== Homo sapiens SNAPC2, snRNA-activating protein complex subunit 2 [Q13487] ==

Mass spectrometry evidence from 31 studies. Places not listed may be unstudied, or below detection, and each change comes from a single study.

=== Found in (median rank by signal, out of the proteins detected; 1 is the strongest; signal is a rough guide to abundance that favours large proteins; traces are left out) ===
* colon cancer cells: no. 3400 of 6100 (1 study)
* 1321N1 cells: no. 5100 of 11000 (1 study)
* Merkel cell carcinoma xenograft tumor (Homo sapiens with Mus musculus): no. 5600 of 11000 (1 study)
* cancer cell lines: no. 4700 of 7300 (1 study)
* mammary xenograft tumor (Homo sapiens with Mus musculus): no. 4900 of 8100 (1 study)
* HT-1080 cells: no. 5500 of 8900 (1 study)
* MCF7 cells: no. 5800 of 8900 (1 study)
* prostate cancer cells: no. 6200 of 9600 (1 study)
* Huh7 cells: no. 6800 of 11000 (1 study)
* HEK293 cells: no. 6400 of 9200 (3 studies, 6100 to 7000)
* induced pluripotent stem cells: no. 6700 of 9600 (1 study)
* LS180 cells: no. 7400 of 11000 (1 study)

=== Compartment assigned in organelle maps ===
* nucleus: NCI-H1568 cells, NCI-H1975 cells

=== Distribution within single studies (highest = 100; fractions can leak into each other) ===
* upper aerodigestive tract cancer cell lines 100, haematopoietic and lymphoid cancer cell lines 83, bone cancer cell lines 80, autonomic ganglia cancer cell lines 75, down to kidney cancer cell lines 23
* HCC1599 cells 100, HCC2157 cells 78, SUM185PE cells 68, BT-549 cells 64, down to MDA-MB-231 cells 37

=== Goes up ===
* EBV infection (2 days) vs uninfected, in primary B cells isolated from human peripheral blood and cultured: 2.2× (n=3)
* EBV infection (4 days) vs uninfected, in primary B cells isolated from human peripheral blood and cultured: 2.3× (n=3)
* EBV infection (7 days) vs uninfected, in primary B cells isolated from human peripheral blood and cultured: 2× (n=3)
* MG132 vs DMSO in cysteine-free medium, in human HEK293T cells: 1.6× (n=4)
* 8 uM Bortezomib (4 h) vs untreated, proliferative cells, in human IMR90 lung fibroblasts: 2.4× (n=4)
* erdafitinib-resistant vs parental, in human JMSU1 bladder cancer cells: 1.8× (n=3)
* EZH2 inhibitor vs DMSO, in human OCI-Ly18 diffuse large B cell lymphoma cells: 1.6× (n=4)

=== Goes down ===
* covalent PIN1 inhibitor CL41 vs DMSO, in cultured human cells: 1.5× (n=2)
* covalent PIN1 inhibitor CL71 vs DMSO, in cultured human cells: 1.4× (n=2)
* Torin vs DMSO, in cultured human cells (FamC set): 1.4× (n=4)
* YRDC knockdown vs control knockdown, both in high threonine medium, in human GSC456 glioblastoma stem cells: 1.5× (n=4)
* miR-34a vs negative control siRNA, in human HEK293T cells: 1.4× (n=5)
* abasic-modified miR-34a vs negative control siRNA, in human HEK293T cells: 1.3× (n=5)
* PHD2 and GSTP1 double knockout vs control, in human HT29 colorectal cancer cells: 1.6× (n=3)
* serum starvation (0.01% FBS, 1 day) vs complete medium, in proliferative early-passage human IMR90 lung fibroblasts: quantified only in untreated (n=3)
* day 1 vs day 0 of neuronal differentiation, in H9 human embryonic stem cells differentiating into induced neurons by NGN2 induction: 1.6× (n=2)
* day 2 vs day 0 of neuronal differentiation, in H9 human embryonic stem cells differentiating into induced neurons by NGN2 induction: 2.2× (n=2)
* day 4 vs day 0 of neuronal differentiation, in H9 human embryonic stem cells differentiating into induced neurons by NGN2 induction: 2.5× (n=2)
* day 6 vs day 0 of neuronal differentiation, in H9 human embryonic stem cells differentiating into induced neurons by NGN2 induction: 2.3× (n=2); this study has 3 more such comparisons
* day 11 of differentiation vs day 0 iPSCs, in human Ff-I01 iPSCs differentiated into hepatocyte-like cells in 2D culture: 1.6× (n=3)
* day 13 of differentiation vs day 0 iPSCs, in human Ff-I01 iPSCs differentiated into hepatocyte-like cells in 2D culture: 2.2× (n=3)
* day 17 of differentiation vs day 0 iPSCs, in human Ff-I01 iPSCs differentiated into hepatocyte-like cells in 2D culture: 4.6× (n=2)
* day 21 of differentiation vs day 0 iPSCs, in human Ff-I01 iPSCs differentiated into hepatocyte-like cells in 2D culture: 3.8× (n=3)
* STARD7 shRNA knockdown vs control shRNA, in human MCF7 breast cancer cells: 3.2× (n=3)
* E14 (1 µM, 18 h) vs DMSO, in human MM.1S multiple myeloma cells: 1.9× (n=4)
* RMC-7977 (168 h) vs DMSO, in human PANC-1 pancreatic cancer cells: 1.5× (n=3)
* compound T (48 h) vs DMSO, in human PC3 cells: 2× (n=3)
* SW620 vs SW480 cells, in human SW620 colorectal adenocarcinoma cells vs human SW480 colorectal adenocarcinoma cells: 1.4× (n=3)